**Transcriptional regulator MntR (mntR), Escherichia coli [P0A9F1]**

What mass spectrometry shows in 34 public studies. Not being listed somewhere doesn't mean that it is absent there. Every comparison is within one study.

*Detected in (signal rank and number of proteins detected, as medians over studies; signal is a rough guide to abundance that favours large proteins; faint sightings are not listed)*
* cultured cells (Escherichia coli with Piromyces finnis) — #840 of 1600 (1 study)
* cultured cells (Escherichia coli with Escherichia virus T7) — #1300 of 2700 (1 study)
* cultured cells — #1200 of 2100 (27 studies, middle half 1000 to 1300)
* biofilm — #1300 of 2400 (1 study)
* cultured cells (Escherichia coli with Escherichia phage hildybeyeler) — #1500 of 2400 (1 study)

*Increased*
* aerobic vs anaerobic growth, wild type, in Escherichia coli K-12 MG1655 cells grown in MOPS glucose minimal medium: 1.7x (n=3)
* 90 min outgrowth vs stationary phase (0 min), in Escherichia coli K-12 cells growing in LB: 3.7x (n=2)
* evolved K4Me2 vs K4e parental strain, in engineered formatotrophic Escherichia coli K4 strains: 4.2x (n=3)

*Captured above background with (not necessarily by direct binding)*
* Resc4 pull-down vs column without bait, in soluble lysate of Escherichia coli on Ni-NTA columns: quantified only in Resc4 bait (n=2)
* DXPS-ABP 1 adduct pull-down vs biotin control, in pull-downs from Escherichia coli MG1655 lysate with immobilized DXPS-ABP 1 adducts: quantified only in DXPS bait (n=3, technical repeats)